Title: Agmatine deiminase (aguA), Pseudomonas aeruginosa

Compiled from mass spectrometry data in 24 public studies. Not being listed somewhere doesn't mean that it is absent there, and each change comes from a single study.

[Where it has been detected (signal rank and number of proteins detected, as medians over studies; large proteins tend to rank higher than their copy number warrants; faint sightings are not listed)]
* pellicle biofilm [#390 of 1800 (1 study)]
* cultured cells [#640 of 2600 (20 studies, middle half 550 to 790)]
* intracellular in epithelial cells (Pseudomonas aeruginosa with Homo sapiens) [#1000 of 4200 (1 study)]
* cultured cells (Pseudomonas aeruginosa with Pseudomonas phage phiKZ) [#1300 of 3000 (2 studies, 880 to 1800)]
* cultured cells (Pseudomonas aeruginosa with Pseudomonas phage WCHPA-P1) [#2000 of 3400 (1 study)]

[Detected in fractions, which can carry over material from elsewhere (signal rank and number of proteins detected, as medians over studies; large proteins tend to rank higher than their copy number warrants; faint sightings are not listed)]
* cultured cells, soluble fraction [#570 of 2200 (1 study)]
* cultured cells, membranes [#1100 of 3600 (1 study)]

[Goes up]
* 10 µM calprotectin vs untreated — Pseudomonas aeruginosa PA14 cells grown in metal-replete chemically defined medium — 2.4× (n=5)

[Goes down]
* carbenicillin (4 h) vs untreated 4 h control — Pseudomonas aeruginosa clinical isolate LESB58 grown in cation-adjusted Mueller-Hinton broth — 1.7× (n=4)
* nutrient-replete growth vs 48 h nitrogen starvation — Pseudomonas aeruginosa UCBPP-PA14 cells in MOPS minimal medium — 1.5× (n=4)
* 10 µM D3 vs DMSO — Pseudomonas aeruginosa PAO1 cells — 1.5× (n=4)